Title: Chlorocebus sabaeus Importin subunit alpha (KPNA2)

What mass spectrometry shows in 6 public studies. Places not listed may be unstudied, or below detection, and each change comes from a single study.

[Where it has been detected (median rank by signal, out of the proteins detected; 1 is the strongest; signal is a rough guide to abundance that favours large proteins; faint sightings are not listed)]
  COS-7 cells; rank 430 of 7900 (1 study)
  Vero E6 cells (Chlorocebus sabaeus with Severe acute respiratory syndrome coronavirus 2); rank 470 of 4300 (5 studies, 340 to 2400)
  Vero E6 cells; rank 1900 of 6100 (1 study)